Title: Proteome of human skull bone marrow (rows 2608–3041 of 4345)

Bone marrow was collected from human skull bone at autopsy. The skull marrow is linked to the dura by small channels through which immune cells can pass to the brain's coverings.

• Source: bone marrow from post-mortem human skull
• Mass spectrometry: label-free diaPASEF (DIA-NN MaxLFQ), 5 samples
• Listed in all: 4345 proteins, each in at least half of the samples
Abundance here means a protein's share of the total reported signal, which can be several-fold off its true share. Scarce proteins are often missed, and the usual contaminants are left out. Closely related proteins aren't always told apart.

{"rank": 2608, "gene": "STX8", "share (ppm)": 54}
{"rank": 2609, "gene": "ABRAXAS2", "share (ppm)": 54}
{"rank": 2610, "gene": "DLG2", "share (ppm)": 54}
{"rank": 2611, "gene": "ARSB", "share (ppm)": 54}
{"rank": 2612, "gene": "MECR", "share (ppm)": 53}
{"rank": 2613, "gene": "SYMPK", "share (ppm)": 53}
{"rank": 2614, "gene": "PPL", "share (ppm)": 53}
{"rank": 2615, "gene": "ZFC3H1", "share (ppm)": 53}
{"rank": 2616, "gene": "DNAJC11", "share (ppm)": 53}
{"rank": 2617, "gene": "PDHX", "share (ppm)": 53}
{"rank": 2618, "gene": "HSPBP1", "share (ppm)": 53}
{"rank": 2619, "gene": "PFDN5", "share (ppm)": 53}
{"rank": 2620, "gene": "RPS15", "share (ppm)": 53}
{"rank": 2621, "gene": "ATG16L1", "share (ppm)": 53}
{"rank": 2622, "gene": "FAM186A", "share (ppm)": 53}
{"rank": 2623, "gene": "NCKAP1L", "share (ppm)": 53}
{"rank": 2624, "gene": "NOL3", "share (ppm)": 53}
{"rank": 2625, "gene": "SLC25A6", "share (ppm)": 53}
{"rank": 2626, "gene": "ACSL4", "share (ppm)": 53}
{"rank": 2627, "gene": "COG1", "share (ppm)": 53}
{"rank": 2628, "gene": "WASF2", "share (ppm)": 53}
{"rank": 2629, "gene": "GZMA", "share (ppm)": 53}
{"rank": 2630, "gene": "CDC42BPA", "share (ppm)": 53}
{"rank": 2631, "gene": "ABCF2", "share (ppm)": 53}
{"rank": 2632, "gene": "TRAPPC8", "share (ppm)": 53}
{"rank": 2633, "gene": "PTPRCAP", "share (ppm)": 53}
{"rank": 2634, "gene": "DIP2B", "share (ppm)": 53}
{"rank": 2635, "gene": "STAT2", "share (ppm)": 53}
{"rank": 2636, "gene": "CDK2", "share (ppm)": 53}
{"rank": 2637, "gene": "SON", "share (ppm)": 52}
{"rank": 2638, "gene": "TRRAP", "share (ppm)": 52}
{"rank": 2639, "gene": "CCNK", "share (ppm)": 52}
{"rank": 2640, "gene": "MTMR12", "share (ppm)": 52}
{"rank": 2641, "gene": "CPSF2", "share (ppm)": 52}
{"rank": 2642, "gene": "HNRNPH1", "share (ppm)": 52}
{"rank": 2643, "gene": "PCCA", "share (ppm)": 52}
{"rank": 2644, "gene": "DNAJC10", "share (ppm)": 52}
{"rank": 2645, "gene": "RAB31", "share (ppm)": 52}
{"rank": 2646, "gene": "TRIM22", "share (ppm)": 52}
{"rank": 2647, "gene": "CPN1", "share (ppm)": 52}
{"rank": 2648, "gene": "CRK", "share (ppm)": 52}
{"rank": 2649, "gene": "MECP2", "share (ppm)": 52}
{"rank": 2650, "gene": "CPSF3", "share (ppm)": 52}
{"rank": 2651, "gene": "EGFR", "share (ppm)": 52}
{"rank": 2652, "gene": "DNASE1L3", "share (ppm)": 52}
{"rank": 2653, "gene": "NQO2", "share (ppm)": 52}
{"rank": 2654, "gene": "SRP72", "share (ppm)": 52}
{"rank": 2655, "gene": "RFC4", "share (ppm)": 52}
{"rank": 2656, "gene": "DCAKD", "share (ppm)": 52}
{"rank": 2657, "gene": "PXN", "share (ppm)": 52}
{"rank": 2658, "gene": "NAGA", "share (ppm)": 52}
{"rank": 2659, "gene": "B4GALT1", "share (ppm)": 52}
{"rank": 2660, "gene": "MRPL11", "share (ppm)": 52}
{"rank": 2661, "gene": "RAB5B", "share (ppm)": 52}
{"rank": 2662, "gene": "NUDT4", "share (ppm)": 51}
{"rank": 2663, "gene": "MTX1", "share (ppm)": 51}
{"rank": 2664, "gene": "NAPG", "share (ppm)": 51}
{"rank": 2665, "gene": "VAMP4", "share (ppm)": 51}
{"rank": 2666, "gene": "INA", "share (ppm)": 51}
{"rank": 2667, "gene": "ACAP1", "share (ppm)": 51}
{"rank": 2668, "gene": "HECTD1", "share (ppm)": 51}
{"rank": 2669, "gene": "TBL1XR1", "share (ppm)": 51}
{"rank": 2670, "gene": "WDR43", "share (ppm)": 51}
{"rank": 2671, "gene": "ABCF3", "share (ppm)": 51}
{"rank": 2672, "gene": "NDUFA2", "share (ppm)": 51}
{"rank": 2673, "gene": "HSDL2", "share (ppm)": 51}
{"rank": 2674, "gene": "OAS3", "share (ppm)": 51}
{"rank": 2675, "gene": "TBC1D15", "share (ppm)": 51}
{"rank": 2676, "gene": "WDR13", "share (ppm)": 51}
{"rank": 2677, "gene": "FCN3", "share (ppm)": 51}
{"rank": 2678, "gene": "LPP", "share (ppm)": 51}
{"rank": 2679, "gene": "GAS6", "share (ppm)": 51}
{"rank": 2680, "gene": "MAP1S", "share (ppm)": 51}
{"rank": 2681, "gene": "RHOT2", "share (ppm)": 51}
{"rank": 2682, "gene": "TIAL1", "share (ppm)": 51}
{"rank": 2683, "gene": "HIP1R", "share (ppm)": 51}
{"rank": 2684, "gene": "TXNDC12", "share (ppm)": 51}
{"rank": 2685, "gene": "MRPS9", "share (ppm)": 51}
{"rank": 2686, "gene": "LSS", "share (ppm)": 51}
{"rank": 2687, "gene": "AQR", "share (ppm)": 51}
{"rank": 2688, "gene": "MTOR", "share (ppm)": 51}
{"rank": 2689, "gene": "LRRFIP1", "share (ppm)": 51}
{"rank": 2690, "gene": "NPC2", "share (ppm)": 51}
{"rank": 2691, "gene": "GLRX", "share (ppm)": 51}
{"rank": 2692, "gene": "APOL3", "share (ppm)": 51}
{"rank": 2693, "gene": "STX4", "share (ppm)": 51}
{"rank": 2694, "gene": "LYPLAL1", "share (ppm)": 51}
{"rank": 2695, "gene": "PDK3", "share (ppm)": 50}
{"rank": 2696, "gene": "LMCD1", "share (ppm)": 50}
{"rank": 2697, "gene": "SULT1A3/SULT1A4", "share (ppm)": 50}
{"rank": 2698, "gene": "DOCK5", "share (ppm)": 50}
{"rank": 2699, "gene": "GOLGB1", "share (ppm)": 50}
{"rank": 2700, "gene": "INTS3", "share (ppm)": 50}
{"rank": 2701, "gene": "Mgu", "share (ppm)": 50}
{"rank": 2702, "gene": "SPAG9", "share (ppm)": 50}
{"rank": 2703, "gene": "RAP2C", "share (ppm)": 50}
{"rank": 2704, "gene": "CRLF3", "share (ppm)": 50}
{"rank": 2705, "gene": "ALDH1A3", "share (ppm)": 50}
{"rank": 2706, "gene": "RILP", "share (ppm)": 50}
{"rank": 2707, "gene": "RPS6KA1", "share (ppm)": 50}
{"rank": 2708, "gene": "POLR2I", "share (ppm)": 50}
{"rank": 2709, "gene": "IGHV5-51", "share (ppm)": 50}
{"rank": 2710, "gene": "NDUFB10", "share (ppm)": 50}
{"rank": 2711, "gene": "TOMM20", "share (ppm)": 50}
{"rank": 2712, "gene": "VPS36", "share (ppm)": 50}
{"rank": 2713, "gene": "MGAM", "share (ppm)": 50}
{"rank": 2714, "gene": "GPAA1", "share (ppm)": 50}
{"rank": 2715, "gene": "SLC25A13", "share (ppm)": 50}
{"rank": 2716, "gene": "VAMP7", "share (ppm)": 50}
{"rank": 2717, "gene": "INPP5K", "share (ppm)": 50}
{"rank": 2718, "gene": "RABEP1", "share (ppm)": 50}
{"rank": 2719, "gene": "TRMT112", "share (ppm)": 50}
{"rank": 2720, "gene": "PPID", "share (ppm)": 50}
{"rank": 2721, "gene": "MTARC1", "share (ppm)": 50}
{"rank": 2722, "gene": "AARSD1", "share (ppm)": 50}
{"rank": 2723, "gene": "ERCC2", "share (ppm)": 50}
{"rank": 2724, "gene": "FBLN2", "share (ppm)": 49}
{"rank": 2725, "gene": "RCOR3/RCOR1", "share (ppm)": 49}
{"rank": 2726, "gene": "NUDT3", "share (ppm)": 49}
{"rank": 2727, "gene": "SYNJ2BP", "share (ppm)": 49}
{"rank": 2728, "gene": "DUSP3", "share (ppm)": 49}
{"rank": 2729, "gene": "NDUFB9", "share (ppm)": 49}
{"rank": 2730, "gene": "BLOC1S3", "share (ppm)": 49}
{"rank": 2731, "gene": "MGAT1", "share (ppm)": 49}
{"rank": 2732, "gene": "CDK17", "share (ppm)": 49}
{"rank": 2733, "gene": "HMOX2", "share (ppm)": 49}
{"rank": 2734, "gene": "COL8A1", "share (ppm)": 49}
{"rank": 2735, "gene": "DCK", "share (ppm)": 49}
{"rank": 2736, "gene": "DPH1", "share (ppm)": 49}
{"rank": 2737, "gene": "PPIH", "share (ppm)": 49}
{"rank": 2738, "gene": "ACOT7", "share (ppm)": 49}
{"rank": 2739, "gene": "GTPBP4", "share (ppm)": 49}
{"rank": 2740, "gene": "OS9", "share (ppm)": 49}
{"rank": 2741, "gene": "GPLD1", "share (ppm)": 49}
{"rank": 2742, "gene": "LACTB", "share (ppm)": 49}
{"rank": 2743, "gene": "MKRN2", "share (ppm)": 49}
{"rank": 2744, "gene": "FKBP9", "share (ppm)": 49}
{"rank": 2745, "gene": "MAD2L1", "share (ppm)": 49}
{"rank": 2746, "gene": "FNTB", "share (ppm)": 49}
{"rank": 2747, "gene": "VCPIP1", "share (ppm)": 49}
{"rank": 2748, "gene": "SCRIB", "share (ppm)": 49}
{"rank": 2749, "gene": "TRIM21", "share (ppm)": 49}
{"rank": 2750, "gene": "NAA50", "share (ppm)": 49}
{"rank": 2751, "gene": "PSPH", "share (ppm)": 49}
{"rank": 2752, "gene": "PARN", "share (ppm)": 49}
{"rank": 2753, "gene": "DHRS11", "share (ppm)": 49}
{"rank": 2754, "gene": "PTPN9", "share (ppm)": 49}
{"rank": 2755, "gene": "MESD", "share (ppm)": 49}
{"rank": 2756, "gene": "WIPI1", "share (ppm)": 49}
{"rank": 2757, "gene": "UNC45A", "share (ppm)": 48}
{"rank": 2758, "gene": "CYBRD1", "share (ppm)": 48}
{"rank": 2759, "gene": "MAPRE2", "share (ppm)": 48}
{"rank": 2760, "gene": "ADPGK", "share (ppm)": 48}
{"rank": 2761, "gene": "RETSAT", "share (ppm)": 48}
{"rank": 2762, "gene": "MIA2", "share (ppm)": 48}
{"rank": 2763, "gene": "CUTC", "share (ppm)": 48}
{"rank": 2764, "gene": "IST1", "share (ppm)": 48}
{"rank": 2765, "gene": "ATAD3C/ATAD3A", "share (ppm)": 48}
{"rank": 2766, "gene": "SHOC2", "share (ppm)": 48}
{"rank": 2767, "gene": "TMEM30A", "share (ppm)": 48}
{"rank": 2768, "gene": "PLPBP", "share (ppm)": 48}
{"rank": 2769, "gene": "UBA3", "share (ppm)": 48}
{"rank": 2770, "gene": "MRPL44", "share (ppm)": 48}
{"rank": 2771, "gene": "ALDH1A2", "share (ppm)": 48}
{"rank": 2772, "gene": "CD9", "share (ppm)": 48}
{"rank": 2773, "gene": "ERP29", "share (ppm)": 48}
{"rank": 2774, "gene": "CD248", "share (ppm)": 48}
{"rank": 2775, "gene": "TOR1B", "share (ppm)": 48}
{"rank": 2776, "gene": "ABHD5", "share (ppm)": 48}
{"rank": 2777, "gene": "MAPKAPK3", "share (ppm)": 48}
{"rank": 2778, "gene": "FKBP8", "share (ppm)": 48}
{"rank": 2779, "gene": "TENT5C", "share (ppm)": 48}
{"rank": 2780, "gene": "DHRS4", "share (ppm)": 48}
{"rank": 2781, "gene": "FKBP5", "share (ppm)": 48}
{"rank": 2782, "gene": "VSIR", "share (ppm)": 48}
{"rank": 2783, "gene": "RBBP5", "share (ppm)": 48}
{"rank": 2784, "gene": "COL11A2", "share (ppm)": 48}
{"rank": 2785, "gene": "GTF2A2", "share (ppm)": 48}
{"rank": 2786, "gene": "RALGAPB", "share (ppm)": 48}
{"rank": 2787, "gene": "PPM1A", "share (ppm)": 48}
{"rank": 2788, "gene": "RPL7L1", "share (ppm)": 48}
{"rank": 2789, "gene": "BZW1", "share (ppm)": 48}
{"rank": 2790, "gene": "MDP1", "share (ppm)": 48}
{"rank": 2791, "gene": "PHYKPL", "share (ppm)": 48}
{"rank": 2792, "gene": "PDCD11", "share (ppm)": 48}
{"rank": 2793, "gene": "HDHD5", "share (ppm)": 48}
{"rank": 2794, "gene": "ZFR", "share (ppm)": 47}
{"rank": 2795, "gene": "MRRF", "share (ppm)": 47}
{"rank": 2796, "gene": "LSM3", "share (ppm)": 47}
{"rank": 2797, "gene": "SNF8", "share (ppm)": 47}
{"rank": 2798, "gene": "TMEM11", "share (ppm)": 47}
{"rank": 2799, "gene": "SRPK1", "share (ppm)": 47}
{"rank": 2800, "gene": "SEC63", "share (ppm)": 47}
{"rank": 2801, "gene": "PFN3", "share (ppm)": 47}
{"rank": 2802, "gene": "SHPK", "share (ppm)": 47}
{"rank": 2803, "gene": "TXNRD2", "share (ppm)": 47}
{"rank": 2804, "gene": "MRPS28", "share (ppm)": 47}
{"rank": 2805, "gene": "ACOX1", "share (ppm)": 47}
{"rank": 2806, "gene": "ERMP1", "share (ppm)": 47}
{"rank": 2807, "gene": "ARL1", "share (ppm)": 47}
{"rank": 2808, "gene": "TSG101", "share (ppm)": 47}
{"rank": 2809, "gene": "MAP4", "share (ppm)": 47}
{"rank": 2810, "gene": "TOMM40", "share (ppm)": 47}
{"rank": 2811, "gene": "CILP2", "share (ppm)": 47}
{"rank": 2812, "gene": "PDE12", "share (ppm)": 47}
{"rank": 2813, "gene": "RRP9", "share (ppm)": 47}
{"rank": 2814, "gene": "IFIT5", "share (ppm)": 47}
{"rank": 2815, "gene": "SYNM", "share (ppm)": 47}
{"rank": 2816, "gene": "SEPHS1", "share (ppm)": 47}
{"rank": 2817, "gene": "STOML2", "share (ppm)": 47}
{"rank": 2818, "gene": "GRK3", "share (ppm)": 47}
{"rank": 2819, "gene": "DBT", "share (ppm)": 47}
{"rank": 2820, "gene": "LIN7C", "share (ppm)": 47}
{"rank": 2821, "gene": "INPP4A", "share (ppm)": 47}
{"rank": 2822, "gene": "FAF2", "share (ppm)": 47}
{"rank": 2823, "gene": "PTPRJ", "share (ppm)": 47}
{"rank": 2824, "gene": "PTGDS", "share (ppm)": 47}
{"rank": 2825, "gene": "MFN2", "share (ppm)": 47}
{"rank": 2826, "gene": "NAA16/NAA15", "share (ppm)": 46}
{"rank": 2827, "gene": "SSU72", "share (ppm)": 46}
{"rank": 2828, "gene": "STX7", "share (ppm)": 46}
{"rank": 2829, "gene": "FES", "share (ppm)": 46}
{"rank": 2830, "gene": "ASAP1", "share (ppm)": 46}
{"rank": 2831, "gene": "RAP1GDS1", "share (ppm)": 46}
{"rank": 2832, "gene": "PGM5", "share (ppm)": 46}
{"rank": 2833, "gene": "DPP4", "share (ppm)": 46}
{"rank": 2834, "gene": "MRPS18B", "share (ppm)": 46}
{"rank": 2835, "gene": "ZC3HC1", "share (ppm)": 46}
{"rank": 2836, "gene": "MLYCD", "share (ppm)": 46}
{"rank": 2837, "gene": "BCAM", "share (ppm)": 46}
{"rank": 2838, "gene": "KPNA4", "share (ppm)": 46}
{"rank": 2839, "gene": "PRKAB1", "share (ppm)": 46}
{"rank": 2840, "gene": "RAB33B", "share (ppm)": 46}
{"rank": 2841, "gene": "LCP2", "share (ppm)": 46}
{"rank": 2842, "gene": "NEFM", "share (ppm)": 46}
{"rank": 2843, "gene": "ERLEC1", "share (ppm)": 46}
{"rank": 2844, "gene": "RASGRP2", "share (ppm)": 46}
{"rank": 2845, "gene": "NARS2", "share (ppm)": 46}
{"rank": 2846, "gene": "NLN", "share (ppm)": 46}
{"rank": 2847, "gene": "ALCAM", "share (ppm)": 46}
{"rank": 2848, "gene": "NLRX1", "share (ppm)": 46}
{"rank": 2849, "gene": "WIPF1", "share (ppm)": 46}
{"rank": 2850, "gene": "NPTX2", "share (ppm)": 46}
{"rank": 2851, "gene": "VIRMA", "share (ppm)": 46}
{"rank": 2852, "gene": "ABHD11", "share (ppm)": 46}
{"rank": 2853, "gene": "CHCHD3", "share (ppm)": 46}
{"rank": 2854, "gene": "CEP85", "share (ppm)": 46}
{"rank": 2855, "gene": "STRBP", "share (ppm)": 46}
{"rank": 2856, "gene": "HMG20A", "share (ppm)": 46}
{"rank": 2857, "gene": "KANK2", "share (ppm)": 46}
{"rank": 2858, "gene": "CRABP2", "share (ppm)": 45}
{"rank": 2859, "gene": "PPM1F", "share (ppm)": 45}
{"rank": 2860, "gene": "BCAP29", "share (ppm)": 45}
{"rank": 2861, "gene": "NHLRC2", "share (ppm)": 45}
{"rank": 2862, "gene": "AFG2A", "share (ppm)": 45}
{"rank": 2863, "gene": "GLTP", "share (ppm)": 45}
{"rank": 2864, "gene": "BRK1", "share (ppm)": 45}
{"rank": 2865, "gene": "TM9SF1", "share (ppm)": 45}
{"rank": 2866, "gene": "ATP5F1D", "share (ppm)": 45}
{"rank": 2867, "gene": "FHIT", "share (ppm)": 45}
{"rank": 2868, "gene": "MORC3", "share (ppm)": 45}
{"rank": 2869, "gene": "HLA-E", "share (ppm)": 45}
{"rank": 2870, "gene": "THOC2", "share (ppm)": 45}
{"rank": 2871, "gene": "PNPLA6", "share (ppm)": 45}
{"rank": 2872, "gene": "INTS1", "share (ppm)": 45}
{"rank": 2873, "gene": "TOR4A", "share (ppm)": 45}
{"rank": 2874, "gene": "SRXN1", "share (ppm)": 45}
{"rank": 2875, "gene": "GLS", "share (ppm)": 45}
{"rank": 2876, "gene": "DHX30", "share (ppm)": 45}
{"rank": 2877, "gene": "VTI1B", "share (ppm)": 45}
{"rank": 2878, "gene": "SNW1", "share (ppm)": 45}
{"rank": 2879, "gene": "UTP11", "share (ppm)": 45}
{"rank": 2880, "gene": "HACD3", "share (ppm)": 45}
{"rank": 2881, "gene": "MICAL1", "share (ppm)": 45}
{"rank": 2882, "gene": "PLCB3", "share (ppm)": 45}
{"rank": 2883, "gene": "TMEM126A", "share (ppm)": 45}
{"rank": 2884, "gene": "LSM1", "share (ppm)": 45}
{"rank": 2885, "gene": "RASA3", "share (ppm)": 45}
{"rank": 2886, "gene": "NADSYN1", "share (ppm)": 44}
{"rank": 2887, "gene": "AFG2B", "share (ppm)": 44}
{"rank": 2888, "gene": "SNRPF", "share (ppm)": 44}
{"rank": 2889, "gene": "TIMM44", "share (ppm)": 44}
{"rank": 2890, "gene": "TNPO1", "share (ppm)": 44}
{"rank": 2891, "gene": "THUMPD1", "share (ppm)": 44}
{"rank": 2892, "gene": "PRRC1", "share (ppm)": 44}
{"rank": 2893, "gene": "ACOT13", "share (ppm)": 44}
{"rank": 2894, "gene": "SH3PXD2B", "share (ppm)": 44}
{"rank": 2895, "gene": "GYS2", "share (ppm)": 44}
{"rank": 2896, "gene": "ZZEF1", "share (ppm)": 44}
{"rank": 2897, "gene": "LMF2", "share (ppm)": 44}
{"rank": 2898, "gene": "NOC4L", "share (ppm)": 44}
{"rank": 2899, "gene": "ARHGEF7", "share (ppm)": 44}
{"rank": 2900, "gene": "UBXN1", "share (ppm)": 44}
{"rank": 2901, "gene": "SEPTIN11", "share (ppm)": 44}
{"rank": 2902, "gene": "CDK4", "share (ppm)": 44}
{"rank": 2903, "gene": "IGKV1-27", "share (ppm)": 44}
{"rank": 2904, "gene": "TRAPPC5", "share (ppm)": 44}
{"rank": 2905, "gene": "WDR26", "share (ppm)": 44}
{"rank": 2906, "gene": "BDH2", "share (ppm)": 44}
{"rank": 2907, "gene": "SMAP2", "share (ppm)": 44}
{"rank": 2908, "gene": "TBCC", "share (ppm)": 44}
{"rank": 2909, "gene": "PAPSS2", "share (ppm)": 44}
{"rank": 2910, "gene": "RMC1", "share (ppm)": 44}
{"rank": 2911, "gene": "ADA", "share (ppm)": 44}
{"rank": 2912, "gene": "GATC", "share (ppm)": 44}
{"rank": 2913, "gene": "F11", "share (ppm)": 44}
{"rank": 2914, "gene": "LYRM4", "share (ppm)": 44}
{"rank": 2915, "gene": "FAM98B", "share (ppm)": 44}
{"rank": 2916, "gene": "DPP9", "share (ppm)": 44}
{"rank": 2917, "gene": "RNASET2", "share (ppm)": 44}
{"rank": 2918, "gene": "KCMF1", "share (ppm)": 44}
{"rank": 2919, "gene": "SRA1", "share (ppm)": 44}
{"rank": 2920, "gene": "SRM", "share (ppm)": 44}
{"rank": 2921, "gene": "CCDC90B", "share (ppm)": 44}
{"rank": 2922, "gene": "VTI1A", "share (ppm)": 44}
{"rank": 2923, "gene": "HERC4", "share (ppm)": 44}
{"rank": 2924, "gene": "SYTL1", "share (ppm)": 44}
{"rank": 2925, "gene": "CBR4", "share (ppm)": 44}
{"rank": 2926, "gene": "MAP1B", "share (ppm)": 43}
{"rank": 2927, "gene": "SCYL1", "share (ppm)": 43}
{"rank": 2928, "gene": "AGA", "share (ppm)": 43}
{"rank": 2929, "gene": "XPO4", "share (ppm)": 43}
{"rank": 2930, "gene": "SHC1", "share (ppm)": 43}
{"rank": 2931, "gene": "ITPR1", "share (ppm)": 43}
{"rank": 2932, "gene": "PGAM5", "share (ppm)": 43}
{"rank": 2933, "gene": "SASH3", "share (ppm)": 43}
{"rank": 2934, "gene": "PLBD2", "share (ppm)": 43}
{"rank": 2935, "gene": "PSAT1", "share (ppm)": 43}
{"rank": 2936, "gene": "CCDC77", "share (ppm)": 43}
{"rank": 2937, "gene": "NENF", "share (ppm)": 43}
{"rank": 2938, "gene": "NPLOC4", "share (ppm)": 43}
{"rank": 2939, "gene": "MTX2", "share (ppm)": 43}
{"rank": 2940, "gene": "C9orf40", "share (ppm)": 43}
{"rank": 2941, "gene": "CBX3", "share (ppm)": 43}
{"rank": 2942, "gene": "ITGA7", "share (ppm)": 43}
{"rank": 2943, "gene": "SART1", "share (ppm)": 43}
{"rank": 2944, "gene": "VPS52", "share (ppm)": 43}
{"rank": 2945, "gene": "LPCAT2", "share (ppm)": 43}
{"rank": 2946, "gene": "CNPY3", "share (ppm)": 43}
{"rank": 2947, "gene": "FIBP", "share (ppm)": 43}
{"rank": 2948, "gene": "RAB41", "share (ppm)": 43}
{"rank": 2949, "gene": "CHMP3", "share (ppm)": 43}
{"rank": 2950, "gene": "SMS", "share (ppm)": 43}
{"rank": 2951, "gene": "PRKD1", "share (ppm)": 43}
{"rank": 2952, "gene": "MDN1", "share (ppm)": 43}
{"rank": 2953, "gene": "ABCB7", "share (ppm)": 43}
{"rank": 2954, "gene": "CMPK2", "share (ppm)": 43}
{"rank": 2955, "gene": "ENPP1", "share (ppm)": 43}
{"rank": 2956, "gene": "MRPL14", "share (ppm)": 43}
{"rank": 2957, "gene": "EIF2B4", "share (ppm)": 43}
{"rank": 2958, "gene": "GSTZ1", "share (ppm)": 43}
{"rank": 2959, "gene": "SSH3", "share (ppm)": 43}
{"rank": 2960, "gene": "NAAA", "share (ppm)": 43}
{"rank": 2961, "gene": "DNM3", "share (ppm)": 42}
{"rank": 2962, "gene": "PYCR3", "share (ppm)": 42}
{"rank": 2963, "gene": "BPNT2", "share (ppm)": 42}
{"rank": 2964, "gene": "PDAP1", "share (ppm)": 42}
{"rank": 2965, "gene": "NCAPG", "share (ppm)": 42}
{"rank": 2966, "gene": "ARIH1", "share (ppm)": 42}
{"rank": 2967, "gene": "TMEM63A", "share (ppm)": 42}
{"rank": 2968, "gene": "TCP11L2", "share (ppm)": 42}
{"rank": 2969, "gene": "PMPCB", "share (ppm)": 42}
{"rank": 2970, "gene": "APOC3", "share (ppm)": 42}
{"rank": 2971, "gene": "USP24", "share (ppm)": 42}
{"rank": 2972, "gene": "GNL1", "share (ppm)": 42}
{"rank": 2973, "gene": "TMED2", "share (ppm)": 42}
{"rank": 2974, "gene": "CASQ2", "share (ppm)": 42}
{"rank": 2975, "gene": "EXOC7", "share (ppm)": 42}
{"rank": 2976, "gene": "TNS3", "share (ppm)": 42}
{"rank": 2977, "gene": "LRMDA", "share (ppm)": 42}
{"rank": 2978, "gene": "APAF1", "share (ppm)": 42}
{"rank": 2979, "gene": "PDP1", "share (ppm)": 42}
{"rank": 2980, "gene": "LCK", "share (ppm)": 42}
{"rank": 2981, "gene": "NDRG1", "share (ppm)": 42}
{"rank": 2982, "gene": "SYPL1", "share (ppm)": 42}
{"rank": 2983, "gene": "SQSTM1", "share (ppm)": 42}
{"rank": 2984, "gene": "ANAPC4", "share (ppm)": 42}
{"rank": 2985, "gene": "SLK", "share (ppm)": 42}
{"rank": 2986, "gene": "AKR7A3", "share (ppm)": 42}
{"rank": 2987, "gene": "DHX36", "share (ppm)": 42}
{"rank": 2988, "gene": "CAMK1", "share (ppm)": 42}
{"rank": 2989, "gene": "PLCB2", "share (ppm)": 42}
{"rank": 2990, "gene": "IRGQ", "share (ppm)": 42}
{"rank": 2991, "gene": "CRTAP", "share (ppm)": 42}
{"rank": 2992, "gene": "EXOC8", "share (ppm)": 42}
{"rank": 2993, "gene": "PPP1R9B", "share (ppm)": 42}
{"rank": 2994, "gene": "CDK5RAP3", "share (ppm)": 42}
{"rank": 2995, "gene": "IKBIP", "share (ppm)": 42}
{"rank": 2996, "gene": "PIK3R1", "share (ppm)": 41}
{"rank": 2997, "gene": "TASOR", "share (ppm)": 41}
{"rank": 2998, "gene": "PUS1", "share (ppm)": 41}
{"rank": 2999, "gene": "DRG2", "share (ppm)": 41}
{"rank": 3000, "gene": "VAPB", "share (ppm)": 41}
{"rank": 3001, "gene": "BAZ1A", "share (ppm)": 41}
{"rank": 3002, "gene": "MTIF2", "share (ppm)": 41}
{"rank": 3003, "gene": "INTS11", "share (ppm)": 41}
{"rank": 3004, "gene": "HSPA2", "share (ppm)": 41}
{"rank": 3005, "gene": "MBP", "share (ppm)": 41}
{"rank": 3006, "gene": "ADGRG3", "share (ppm)": 41}
{"rank": 3007, "gene": "PRPF4", "share (ppm)": 41}
{"rank": 3008, "gene": "LAMA2", "share (ppm)": 41}
{"rank": 3009, "gene": "ISG20", "share (ppm)": 41}
{"rank": 3010, "gene": "METTL13", "share (ppm)": 41}
{"rank": 3011, "gene": "ISOC1", "share (ppm)": 41}
{"rank": 3012, "gene": "THEMIS2", "share (ppm)": 41}
{"rank": 3013, "gene": "ATP5MF", "share (ppm)": 41}
{"rank": 3014, "gene": "OPTN", "share (ppm)": 41}
{"rank": 3015, "gene": "CPSF7", "share (ppm)": 41}
{"rank": 3016, "gene": "SRPX2", "share (ppm)": 41}
{"rank": 3017, "gene": "RFC3", "share (ppm)": 41}
{"rank": 3018, "gene": "ARMC8", "share (ppm)": 41}
{"rank": 3019, "gene": "PTGR1", "share (ppm)": 41}
{"rank": 3020, "gene": "SUPT16H", "share (ppm)": 41}
{"rank": 3021, "gene": "NDUFB1", "share (ppm)": 41}
{"rank": 3022, "gene": "SKIC2", "share (ppm)": 41}
{"rank": 3023, "gene": "ARHGEF18", "share (ppm)": 41}
{"rank": 3024, "gene": "NPTN", "share (ppm)": 41}
{"rank": 3025, "gene": "CHMP5", "share (ppm)": 41}
{"rank": 3026, "gene": "RBM33", "share (ppm)": 41}
{"rank": 3027, "gene": "MRPL13", "share (ppm)": 41}
{"rank": 3028, "gene": "ITPR2", "share (ppm)": 41}
{"rank": 3029, "gene": "INTS7", "share (ppm)": 41}
{"rank": 3030, "gene": "CHST14", "share (ppm)": 41}
{"rank": 3031, "gene": "RPAP2", "share (ppm)": 41}
{"rank": 3032, "gene": "CARS2", "share (ppm)": 41}
{"rank": 3033, "gene": "RBM28", "share (ppm)": 41}
{"rank": 3034, "gene": "PWP2", "share (ppm)": 41}
{"rank": 3035, "gene": "ARF6", "share (ppm)": 41}
{"rank": 3036, "gene": "GNS", "share (ppm)": 41}
{"rank": 3037, "gene": "STAG1", "share (ppm)": 41}
{"rank": 3038, "gene": "MPIG6B", "share (ppm)": 41}
{"rank": 3039, "gene": "NUBP2", "share (ppm)": 41}
{"rank": 3040, "gene": "FCSK", "share (ppm)": 41}
{"rank": 3041, "gene": "IFT27", "share (ppm)": 41}